V5GIZ7 – putative alpha-d-galactosidase melibiase, partial in Ixodes ricinus

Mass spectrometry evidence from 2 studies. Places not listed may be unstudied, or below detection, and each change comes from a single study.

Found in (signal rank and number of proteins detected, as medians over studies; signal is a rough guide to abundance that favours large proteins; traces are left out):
midgut: rank 440 of 930 (2 studies, 220 to 660)

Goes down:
midgut of adult female Ixodes ricinus ticks | 3 days of feeding vs unfed | quantified only in Unfed (n=3)
midgut of adult female Ixodes ricinus ticks | 5 days of feeding vs unfed | quantified only in Unfed (n=3)